== NECAP2 – NECAP endocytosis associated 2 in Sus scrofa ==

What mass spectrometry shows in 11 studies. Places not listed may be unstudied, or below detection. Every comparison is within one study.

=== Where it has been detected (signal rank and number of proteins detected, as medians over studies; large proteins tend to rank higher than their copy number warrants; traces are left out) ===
* lung	rank 1500 of 6100 (1 study)
* peripheral blood mononuclear cells	rank 1200 of 2800 (1 study)
* pituitary gland	rank 2100 of 6400 (1 study)
* stomach fundus	rank 1300 of 2400 (1 study)
* lung	rank 1800 of 4600 (1 study)
* liver	rank 2200 of 5600 (1 study)
* lung lower lobe	rank 1800 of 3200 (1 study)
* distal colon	rank 1800 of 3200 (1 study)
* pancreas	rank 2500 of 6000 (1 study)
* lung upper lobe	rank 1800 of 2900 (1 study)
* airway leukocytes	rank 1600 of 2400 (1 study)
* pancreatic ductal organoids	rank 3100 of 8300 (1 study)
* ileum	rank 2100 of 3300 (1 study)
* cecum	rank 2400 of 3500 (1 study)
* duodenum	rank 2400 of 3500 (1 study)
* anterior pituitary cells	rank 3400 of 6400 (1 study)